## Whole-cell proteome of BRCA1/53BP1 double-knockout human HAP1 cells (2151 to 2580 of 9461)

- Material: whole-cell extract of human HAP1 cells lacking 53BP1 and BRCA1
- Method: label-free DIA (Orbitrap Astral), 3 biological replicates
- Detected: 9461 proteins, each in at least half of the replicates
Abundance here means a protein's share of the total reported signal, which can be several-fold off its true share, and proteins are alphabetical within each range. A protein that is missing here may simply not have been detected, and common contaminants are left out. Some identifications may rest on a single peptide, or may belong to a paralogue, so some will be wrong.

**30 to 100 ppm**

| symbol | name |
| --- | --- |
| AATF | Protein AATF |
| ABHD16A | Phosphatidylserine lipase ABHD16A |
| ACTN2 | Alpha-actinin-2 |
| ADAM15 | Disintegrin and metalloproteinase domain-containing protein 15 |
| ADISSP | Adipose-secreted signaling protein |
| ADNP | Activity-dependent neuroprotector homeobox protein |
| AFG3L2 | Mitochondrial inner membrane m-AAA protease component AFG3L2 |
| AGPAT2 | 1-acyl-sn-glycerol-3-phosphate acyltransferase beta |
| AK3 | GTP:AMP phosphotransferase AK3, mitochondrial |
| AKT1 | RAC-alpha serine/threonine-protein kinase |
| ALDH16A1 | Aldehyde dehydrogenase family 16 member A1 |
| ALKBH5 | RNA demethylase ALKBH5 |
| ALPL | Alkaline phosphatase, tissue-nonspecific isozyme |
| ANKRD17/ANKHD1 | Ankyrin repeat domain-containing protein 17 |
| APIP | Methylthioribulose-1-phosphate dehydratase |
| APOOL | MICOS complex subunit MIC27 |
| ARFGAP2 | ADP-ribosylation factor GTPase-activating protein 2 |
| ARHGAP1 | Rho GTPase-activating protein 1 |
| ARIH1 | E3 ubiquitin-protein ligase ARIH1 |
| ARL2BP | ADP-ribosylation factor-like protein 2-binding protein |
| ARMC1 | Armadillo repeat-containing protein 1 |
| ASF1B | Histone chaperone ASF1B |
| ASPH | Aspartyl/asparaginyl beta-hydroxylase |
| ATAD1 | Outer mitochondrial transmembrane helix translocase |
| ATF1/CREB1 | Cyclic AMP-dependent transcription factor ATF-1 |
| ATG3 | Ubiquitin-like-conjugating enzyme ATG3 |
| ATP2B4 | Plasma membrane calcium-transporting ATPase 4 |
| ATP6AP2 | Renin receptor |
| ATP6V1D | V-type proton ATPase subunit D |
| B2M | Beta-2-microglobulin |
| BCL7A/BCL7C/BCL7B | B-cell CLL/lymphoma 7 protein family member A |
| BMS1 | Ribosome biogenesis protein BMS1 homolog |
| BORCS5 | BLOC-1-related complex subunit 5 |
| BROX | BRO1 domain-containing protein BROX |
| C19orf53 | Leydig cell tumor 10 kDa protein homolog |
| CAB39 | Calcium-binding protein 39 |
| CACNA1E | Voltage-dependent R-type calcium channel subunit alpha-1E |
| CAND2 | Cullin-associated NEDD8-dissociated protein 2 |
| CCDC12 | Coiled-coil domain-containing protein 12 |
| CCDC47 | PAT complex subunit CCDC47 |
| CCND3 | G1/S-specific cyclin-D3 |
| CD70 | CD70 antigen |
| CDC34 | Ubiquitin-conjugating enzyme E2 R1 |
| CDC73 | Parafibromin |
| CDK5 | Cyclin-dependent kinase 5 |
| CDK6 | Cyclin-dependent kinase 6 |
| CEBPZ | CCAAT/enhancer-binding protein zeta |
| CENPH | Centromere protein H |
| CEP78 | Centrosomal protein of 78 kDa |
| CETN2 | Centrin-2 |
| CFDP1 | Craniofacial development protein 1 |
| CHAF1B | Chromatin assembly factor 1 subunit B |
| CHCHD6 | MICOS complex subunit MIC25 |
| CHD8 | Chromodomain-helicase-DNA-binding protein 8 |
| CHMP1A | Charged multivesicular body protein 1a |
| CHMP4A | Charged multivesicular body protein 4a |
| CKS1B | Cyclin-dependent kinases regulatory subunit 1 |
| CLASP1/CLASP2 | CLIP-associating protein 1 |
| CLPB | Mitochondrial disaggregase |
| CNBP | CCHC-type zinc finger nucleic acid binding protein |
| CNOT1 | CCR4-NOT transcription complex subunit 1 |
| CNOT10 | CCR4-NOT transcription complex subunit 10 |
| CNOT3 | CCR4-NOT transcription complex subunit 3 |
| COA3 | Cytochrome c oxidase assembly factor 3 homolog, mitochondrial |
| COASY | Bifunctional coenzyme A synthase |
| COPS7B | COP9 signalosome complex subunit 7b |
| COX5B | Cytochrome c oxidase subunit 5B, mitochondrial |
| CPSF1 | Cleavage and polyadenylation specificity factor subunit 1 |
| CRNKL1 | Crooked neck-like protein 1 |
| CRYZL1 | Quinone oxidoreductase-like protein 1 |
| CSRP2 | Cysteine and glycine-rich protein 2 |
| CTNNA2 | Catenin alpha-2 |
| CUL2 | Cullin-2 |
| CWF19L1 | CWF19-like protein 1 |
| DAD1 | Dolichyl-diphosphooligosaccharide--protein glycosyltransferase subunit DAD1 |
| DBI | Acyl-CoA-binding protein |
| DCAKD | Dephospho-CoA kinase domain-containing protein |
| DCUN1D5/DCUN1D4 | DCN1-like protein 5 |
| DDI2 | Protein DDI1 homolog 2 |
| DDX20 | Probable ATP-dependent RNA helicase DDX20 |
| DDX27 | Probable ATP-dependent RNA helicase DDX27 |
| DDX31 | ATP-dependent DNA helicase DDX31 |
| DDX41 | Probable ATP-dependent RNA helicase DDX41 |
| DDX52 | Probable ATP-dependent RNA helicase DDX52 |
| DDX56 | Probable ATP-dependent RNA helicase DDX56 |
| DERL1 | Derlin-1 |
| DHTKD1 | 2-oxoadipate dehydrogenase complex component E1 |
| DHX16 | Pre-mRNA-splicing factor ATP-dependent RNA helicase DHX16 |
| DHX29 | ATP-dependent RNA helicase DHX29 |
| DIDO1 | Death-inducer obliterator 1 |
| DNAJC2 | DnaJ homolog subfamily C member 2 |
| DNAJC5 | DnaJ homolog subfamily C member 5 |
| DNASE2 | Deoxyribonuclease-2-alpha |
| DOHH | Deoxyhypusine hydroxylase |
| DPF2 | Zinc finger protein ubi-d4 |
| DPP9 | Dipeptidyl peptidase 9 |
| DRG2 | Developmentally-regulated GTP-binding protein 2 |
| DSG2 | Desmoglein-2 |
| DST | Dystonin |
| DUSP12 | Dual specificity protein phosphatase 12 |
| DYNC1LI2 | Cytoplasmic dynein 1 light intermediate chain 2 |
| DYNC2I1 | Cytoplasmic dynein 2 intermediate chain 1 |
| EEFSEC | Selenocysteine-specific elongation factor |
| EHBP1L1 | EH domain-binding protein 1-like protein 1 |
| EHD4 | EH domain-containing protein 4 |
| EIF2AK3 | Eukaryotic translation initiation factor 2-alpha kinase 3 |
| ELP1 | Elongator complex protein 1 |
| EMC2 | ER membrane protein complex subunit 2 |
| EMC7 | Endoplasmic reticulum membrane protein complex subunit 7 |
| EMG1 | Ribosomal RNA small subunit methyltransferase NEP1 |
| EML4 | Echinoderm microtubule-associated protein-like 4 |
| ENDOG | Endonuclease G, mitochondrial |
| EPB41 | Protein 4.1 |
| EPS15 | Epidermal growth factor receptor substrate 15 |
| EPS15L1 | Epidermal growth factor receptor substrate 15-like 1 |
| ERCC6L | DNA excision repair protein ERCC-6-like |
| ESYT2 | Extended synaptotagmin-2 |
| ETHE1 | Persulfide dioxygenase ETHE1, mitochondrial |
| EXOSC3 | Exosome complex component RRP40 |
| EXOSC4 | Exosome complex component RRP41 |
| FAIM | Fas apoptotic inhibitory molecule 1 |
| FAM3C | Protein FAM3C |
| FAM98A | Protein FAM98A |
| FAR1 | Fatty acyl-CoA reductase 1 |
| FBXO22 | F-box only protein 22 |
| FERMT1 | Fermitin family homolog 1 |
| FIS1 | Mitochondrial fission 1 protein |
| FKBP11 | Peptidyl-prolyl cis-trans isomerase FKBP11 |
| FKBP15 | FK506-binding protein 15 |
| FKBP5 | Peptidyl-prolyl cis-trans isomerase FKBP5 |
| FLII | Protein flightless-1 homolog |
| FNTA | Protein farnesyltransferase/geranylgeranyltransferase type-1 subunit alpha |
| FRG1 | Protein FRG1 |
| GALK2 | N-acetylgalactosamine kinase |
| GATAD2B | Transcriptional repressor p66-beta |
| GEMIN5 | Gem-associated protein 5 |
| GFUS | GDP-L-fucose synthase |
| GGA2/GGA3/GGA1 | ADP-ribosylation factor-binding protein GGA2 |
| GHITM | Growth hormone-inducible transmembrane protein |
| GIGYF2 | GRB10-interacting GYF protein 2 |
| GINS3 | DNA replication complex GINS protein PSF3 |
| GIPC1 | PDZ domain-containing protein GIPC1 |
| GLA | Alpha-galactosidase A |
| GLYR1 | Cytokine-like nuclear factor N-PAC |
| GNA11 | Guanine nucleotide-binding protein subunit alpha-11 |
| GNA13/GNAQ/GNA12/… | Guanine nucleotide-binding protein subunit alpha-13 |
| GNAI1 | Guanine nucleotide-binding protein G(i) subunit alpha-1 |
| GNB1/GNB3 | Guanine nucleotide-binding protein G(I)/G(S)/G(T) subunit beta-1 |
| GNG12 | Guanine nucleotide-binding protein G(I)/G(S)/G(O) subunit gamma-12 |
| GOLM2 | Protein GOLM2 |
| GOSR2 | Golgi SNAP receptor complex member 2 |
| GPKOW | G-patch domain and KOW motifs-containing protein |
| GPN1 | GPN-loop GTPase 1 |
| GTF2B | Transcription initiation factor IIB |
| GTF2E2 | Transcription initiation factor IIE subunit beta |
| GTF2H1 | General transcription factor IIH subunit 1 |
| GTF3C4 | General transcription factor 3C polypeptide 4 |
| GTSF1 | Gametocyte-specific factor 1 |
| GYS1 | Glycogen [starch] synthase, muscle |
| HACD2 | Very-long-chain (3R)-3-hydroxyacyl-CoA dehydratase 2 |
| HCCS | Holocytochrome c-type synthase |
| HDDC2 | 5'-deoxynucleotidase HDDC2 |
| HEBP2 | Heme-binding protein 2 |
| HMCES | Abasic site processing protein HMCES |
| HMMR | Hyaluronan mediated motility receptor |
| HPF1 | Histone PARylation factor 1 |
| ILK | Scaffold protein ILK |
| INO80E | INO80 complex subunit E |
| INPP5B | Type II inositol 1,4,5-trisphosphate 5-phosphatase |
| IQGAP2 | Ras GTPase-activating-like protein IQGAP2 |
| IRF2BP1 | Interferon regulatory factor 2-binding protein 1 |
| IWS1 | Protein IWS1 homolog |
| JADE1 | Protein Jade-1 |
| JAGN1 | Protein jagunal homolog 1 |
| KAT7 | Histone acetyltransferase KAT7 |
| KIF14 | Kinesin-like protein KIF14 |
| KIF23 | Kinesin-like protein KIF23 |
| KIF2A | Kinesin-like protein KIF2A |
| KIF4A | Chromosome-associated kinesin KIF4A |
| KIF5C | Kinesin heavy chain isoform 5C |
| KIFBP | KIF-binding protein |
| KYAT3 | Kynurenine--oxoglutarate transaminase 3 |
| L3MBTL2 | Lethal(3)malignant brain tumor-like protein 2 |
| LAMC1 | Laminin subunit gamma-1 |
| LAMTOR1 | Ragulator complex protein LAMTOR1 |
| LARP7 | La-related protein 7 |
| LARS2 | Leucine--tRNA ligase, mitochondrial |
| LCLAT1 | Lysocardiolipin acyltransferase 1 |
| LLPH | Protein LLP homolog |
| LRRC1 | Leucine-rich repeat-containing protein 1 |
| LRRFIP1 | Leucine-rich repeat flightless-interacting protein 1 |
| LRRK1 | Leucine-rich repeat serine/threonine-protein kinase 1 |
| LZIC | Protein LZIC |
| M6PR | Cation-dependent mannose-6-phosphate receptor |
| MAP1S | Microtubule-associated protein 1S |
| MAPK14 | Mitogen-activated protein kinase 14 |
| MBOAT7 | Membrane-bound acylglycerophosphatidylinositol O-acyltransferase MBOAT7 |
| MCAT | Malonyl-CoA-acyl carrier protein transacylase, mitochondrial |
| MDC1 | Mediator of DNA damage checkpoint protein 1 |
| MDN1 | Midasin |
| MFF | Mitochondrial fission factor |
| MGME1 | Mitochondrial genome maintenance exonuclease 1 |
| MIX23 | Protein MIX23 |
| MLEC | Malectin |
| MME | Neprilysin |
| MORF4L1/MORF4L2 | Mortality factor 4-like protein 1 |
| MPHOSPH6 | M-phase phosphoprotein 6 |
| MRPL11 | Large ribosomal subunit protein uL11m |
| MRPL13 | Large ribosomal subunit protein uL13m |
| MRPL16 | Large ribosomal subunit protein uL16m |
| MRPL17 | Large ribosomal subunit protein bL17m |
| MRPL2 | Large ribosomal subunit protein uL2m |
| MRPL20 | Large ribosomal subunit protein bL20m |
| MRPL22 | Large ribosomal subunit protein uL22m |
| MRPL23 | Large ribosomal subunit protein uL23m |
| MRPL24 | Large ribosomal subunit protein uL24m |
| MRPL38 | Large ribosomal subunit protein mL38 |
| MRPL4 | Large ribosomal subunit protein uL4m |
| MRPL40 | Large ribosomal subunit protein mL40 |
| MRPL41 | Large ribosomal subunit protein mL41 |
| MRPL48 | Large ribosomal subunit protein mL48 |
| MRPL55 | Large ribosomal subunit protein mL55 |
| MRPL57 | Large ribosomal subunit protein mL63 |
| MRPL58 | Large ribosomal subunit protein mL62 |
| MRPS16 | Small ribosomal subunit protein bS16m |
| MRPS24 | Small ribosomal subunit protein uS3m |
| MRPS5 | Small ribosomal subunit protein uS5m |
| MSH5 | MutS protein homolog 5 |
| MSI2 | RNA-binding protein Musashi homolog 2 |
| MTPN | Myotrophin |
| MTX2 | Metaxin-2 |
| MVK | Mevalonate kinase |
| MYCBP2 | E3 ubiquitin-protein ligase MYCBP2 |
| MYD88 | Myeloid differentiation primary response protein MyD88 |
| NAAA | N-acylethanolamine-hydrolyzing acid amidase |
| NDRG3 | Protein NDRG3 |
| NDUFA11 | NADH dehydrogenase [ubiquinone] 1 alpha subcomplex subunit 11 |
| NDUFA12 | NADH dehydrogenase [ubiquinone] 1 alpha subcomplex subunit 12 |
| NDUFA4 | Cytochrome c oxidase subunit NDUFA4 |
| NDUFAB1 | Acyl carrier protein, mitochondrial |
| NDUFAF2 | NADH dehydrogenase [ubiquinone] 1 alpha subcomplex assembly factor 2 |
| NDUFB4 | NADH dehydrogenase [ubiquinone] 1 beta subcomplex subunit 4 |
| NDUFB5 | NADH dehydrogenase [ubiquinone] 1 beta subcomplex subunit 5, mitochondrial |
| NDUFB6 | NADH dehydrogenase [ubiquinone] 1 beta subcomplex subunit 6 |
| NELFB | Negative elongation factor B |
| NELFCD | Negative elongation factor C/D |
| NENF | Neudesin |
| NFYB | Nuclear transcription factor Y subunit beta |
| NFYC | Nuclear transcription factor Y subunit gamma |
| NHERF2 | Na(+)/H(+) exchange regulatory cofactor NHE-RF2 |
| NHP2 | H/ACA ribonucleoprotein complex subunit 2 |
| NHSL3 | NHS-like protein 3 |
| NIT2 | Omega-amidase NIT2 |
| NMD3 | 60S ribosomal export protein NMD3 |
| NOP10 | H/ACA ribonucleoprotein complex subunit 3 |
| NOP14 | Nucleolar protein 14 |
| NOP9 | Nucleolar protein 9 |
| NSL1 | Kinetochore-associated protein NSL1 homolog |
| NT5C | 5'(3')-deoxyribonucleotidase, cytosolic type |
| NUDCD2 | NudC domain-containing protein 2 |
| NUDCD3 | NudC domain-containing protein 3 |
| NUDT3 | Diphosphoinositol polyphosphate phosphohydrolase 1 |
| NUP35 | Nucleoporin NUP35 |
| NUP37 | Nucleoporin Nup37 |
| NUP43 | Nucleoporin Nup43 |
| NUP88 | Nuclear pore complex protein Nup88 |
| ORC4 | Origin recognition complex subunit 4 |
| OS9 | Protein OS-9 |
| OSBP | Oxysterol-binding protein 1 |
| OTUD5 | OTU domain-containing protein 5 |
| OTX2 | Homeobox protein OTX2 |
| P4HA2 | Prolyl 4-hydroxylase subunit alpha-2 |
| PACSIN2 | Protein kinase C and casein kinase substrate in neurons protein 2 |
| PAPSS1 | Bifunctional 3'-phosphoadenosine 5'-phosphosulfate synthase 1 |
| PARN | Poly(A)-specific ribonuclease PARN |
| PAWR | PRKC apoptosis WT1 regulator protein |
| PCID2 | PCI domain-containing protein 2 |
| PDCL3 | Phosducin-like protein 3 |
| PDF | Peptide deformylase, mitochondrial |
| PDIA5 | Protein disulfide-isomerase A5 |
| PDXK | Pyridoxal kinase |
| PELP1 | Proline-, glutamic acid- and leucine-rich protein 1 |
| PEPD | Xaa-Pro dipeptidase |
| PER3 | Period circadian protein homolog 3 |
| PITHD1 | PITH domain-containing protein 1 |
| PKN2 | Serine/threonine-protein kinase N2 |
| PLAA | Phospholipase A-2-activating protein |
| PLCG1 | 1-phosphatidylinositol 4,5-bisphosphate phosphodiesterase gamma-1 |
| PLOD3 | Multifunctional procollagen lysine hydroxylase and glycosyltransferase LH3 |
| PML | Protein PML |
| POFUT1 | GDP-fucose protein O-fucosyltransferase 1 |
| POLD2 | DNA polymerase delta subunit 2 |
| POLD3 | DNA polymerase delta subunit 3 |
| POLE3 | DNA polymerase epsilon subunit 3 |
| POLR1A | DNA-directed RNA polymerase I subunit RPA1 |
| POLR2C | DNA-directed RNA polymerase II subunit RPB3 |
| POLR2G | DNA-directed RNA polymerase II subunit RPB7 |
| POLR2I | DNA-directed RNA polymerase II subunit RPB9 |
| PPAN | Suppressor of SWI4 1 homolog |
| PPHLN1 | Periphilin-1 |
| PPP1R8 | Nuclear inhibitor of protein phosphatase 1 |
| PPP2R5C | Serine/threonine-protein phosphatase 2A 56 kDa regulatory subunit gamma isoform |
| PPP2R5E | Serine/threonine-protein phosphatase 2A 56 kDa regulatory subunit epsilon isoform |
| PREPL | Prolyl endopeptidase-like |
| PRKAR2A | cAMP-dependent protein kinase type II-alpha regulatory subunit |
| PRKCI | Protein kinase C iota type |
| PRRC1 | Protein PRRC1 |
| PRRC2A | Protein PRRC2A |
| PSTPIP2 | Proline-serine-threonine phosphatase-interacting protein 2 |
| PTBP2 | Polypyrimidine tract-binding protein 2 |
| PTPN13 | Tyrosine-protein phosphatase non-receptor type 13 |
| PUM1 | Pumilio homolog 1 |
| PYM1 | Partner of Y14 and mago |
| RAB3A | Ras-related protein Rab-3A |
| RACGAP1 | Rac GTPase-activating protein 1 |
| RBM12B | RNA-binding protein 12B |
| RCL1 | RNA 3'-terminal phosphate cyclase-like protein |
| RDH11 | Retinol dehydrogenase 11 |
| RDH13 | Retinol dehydrogenase 13 |
| RELA | Transcription factor p65 |
| RER1 | Protein RER1 |
| RFC1 | Replication factor C subunit 1 |
| RGS10 | Regulator of G-protein signaling 10 |
| RHOG | Rho-related GTP-binding protein RhoG |
| RHPN2 | Rhophilin-2 |
| RIMOC1 | RAB7A-interacting MON1-CCZ1 complex subunit 1 |
| RNMT | mRNA cap guanine-N(7) methyltransferase |
| ROMO1 | Reactive oxygen species modulator 1 |
| RPAP1 | RNA polymerase II-associated protein 1 |
| RPAP3 | RNA polymerase II-associated protein 3 |
| RPE/RPEL1 | Ribulose-phosphate 3-epimerase |
| RRP8 | Ribosomal RNA-processing protein 8 |
| SAFB2 | Scaffold attachment factor B2 |
| SAR1B | Small COPII coat GTPase SAR1B |
| SDAD1 | Protein SDA1 homolog |
| SDE2 | Splicing regulator SDE2 |
| SDF2 | Stromal cell-derived factor 2 |
| SEC13 | Protein SEC13 homolog |
| SEC23IP | SEC23-interacting protein |
| SEC61G | Protein transport protein Sec61 subunit gamma |
| SERPINB1 | Leukocyte elastase inhibitor |
| SGO1 | Shugoshin 1 |
| SH3GLB1 | Endophilin-B1 |
| SHPK | Sedoheptulokinase |
| SHPRH | E3 ubiquitin-protein ligase SHPRH |
| SIGMAR1 | Sigma non-opioid intracellular receptor 1 |
| SLC7A1 | High affinity cationic amino acid transporter 1 |
| SLTM | SAFB-like transcription modulator |
| SMARCC2 | SWI/SNF complex subunit SMARCC2 |
| SMARCD2 | SWI/SNF-related matrix-associated actin-dependent regulator of chromatin subfamily D member 2 |
| SMCHD1 | Structural maintenance of chromosomes flexible hinge domain-containing protein 1 |
| SMN1 | Survival motor neuron protein |
| SMPD4 | Sphingomyelin phosphodiesterase 4 |
| SNTB2 | Beta-2-syntrophin |
| SSU72 | RNA polymerase II subunit A C-terminal domain phosphatase SSU72 |
| STAT2 | Signal transducer and activator of transcription 2 |
| STIM1 | Stromal interaction molecule 1 |
| STRN | Striatin |
| STRN3 | Striatin-3 |
| STX12 | Syntaxin-12 |
| SUGP2 | SURP and G-patch domain-containing protein 2 |
| SUMO1 | Small ubiquitin-related modifier 1 |
| SUPT6H | Transcription elongation factor SPT6 |
| SYMPK | Symplekin |
| SYNGR2 | Synaptogyrin-2 |
| TARS2 | Threonine--tRNA ligase, mitochondrial |
| TBC1D15 | TBC1 domain family member 15 |
| TBC1D9B | TBC1 domain family member 9B |
| TFIP11 | Tuftelin-interacting protein 11 |
| TGOLN2 | Trans-Golgi network integral membrane protein 2 |
| THOC7 | THO complex subunit 7 |
| THUMPD1 | THUMP domain-containing protein 1 |
| THUMPD3 | tRNA (guanine(6)-N(2))-methyltransferase THUMP3 |
| TJP1 | Tight junction protein 1 |
| TKFC | Triokinase/FMN cyclase |
| TLE3 | Transducin-like enhancer protein 3 |
| TM9SF3 | Transmembrane 9 superfamily member 3 |
| TMED4 | Transmembrane emp24 domain-containing protein 4 |
| TMEM123 | Porimin |
| TMEM87A | Transmembrane protein 87A |
| TMX2 | Thioredoxin-related transmembrane protein 2 |
| TP53 | Cellular tumor antigen p53 |
| TP53RK | EKC/KEOPS complex subunit TP53RK |
| TPP2 | Tripeptidyl-peptidase 2 |
| TPX2 | Targeting protein for Xklp2 |
| TRIP12 | E3 ubiquitin-protein ligase TRIP12 |
| TRNT1 | CCA tRNA nucleotidyltransferase 1, mitochondrial |
| TRRAP | Transformation/transcription domain-associated protein |
| TSG101 | Tumor susceptibility gene 101 protein |
| TSNAX | Translin-associated protein X |
| TSPO | Translocator protein |
| TSPYL1 | Testis-specific Y-encoded-like protein 1 |
| TST | Thiosulfate sulfurtransferase |
| TTI1 | TELO2-interacting protein 1 homolog |
| TUBG1/TUBG2 | Tubulin gamma-1 chain |
| TXLNG | Gamma-taxilin |
| TXNDC11 | Thioredoxin domain-containing protein 11 |
| TYW5 | tRNA wybutosine-synthesizing protein 5 |
| UBE2A | Ubiquitin-conjugating enzyme E2 A |
| UBE2G2 | Ubiquitin-conjugating enzyme E2 G2 |
| UBE3C | Ubiquitin-protein ligase E3C |
| UBR5 | E3 ubiquitin-protein ligase UBR5 |
| UCKL1 | Uridine-cytidine kinase-like 1 |
| UFL1 | E3 UFM1-protein ligase 1 |
| UNC119B | Protein unc-119 homolog B |
| UPF3B | Regulator of nonsense transcripts 3B |
| UQCRH | Cytochrome b-c1 complex subunit 6, mitochondrial |
| USF2 | Upstream stimulatory factor 2 |
| USP48 | Ubiquitin carboxyl-terminal hydrolase 48 |
| UTP18 | U3 small nucleolar RNA-associated protein 18 homolog |
| UTP4 | U3 small nucleolar RNA-associated protein 4 homolog |
| VAMP7 | Vesicle-associated membrane protein 7 |
| VPS25 | Vacuolar protein-sorting-associated protein 25 |
| VPS45 | Vacuolar protein sorting-associated protein 45 |
| WDHD1 | WD repeat and HMG-box DNA-binding protein 1 |
| WDR36 | WD repeat-containing protein 36 |
| WDR74 | WD repeat-containing protein 74 |
| WDR75 | WD repeat-containing protein 75 |
| WNK1 | Serine/threonine-protein kinase WNK1 |
| XPO7 | Exportin-7 |
| YARS2 | Tyrosine--tRNA ligase, mitochondrial |
| YES1/SRC/FYN/… | Tyrosine-protein kinase Yes |
| YIF1B | Protein YIF1B |
| YME1L1 | ATP-dependent zinc metalloprotease YME1L1 |
| YTHDC1 | YTH domain-containing protein 1 |
| YTHDF3/YTHDF1 | YTH domain-containing family protein 3 |
| ZC3H11A | Zinc finger CCCH domain-containing protein 11A |
| ZCCHC8 | Zinc finger CCHC domain-containing protein 8 |
| ZNF585B/ZNF248/ZNF585A | Zinc finger protein 585B |
| ZNF706 | Zinc finger protein 706 |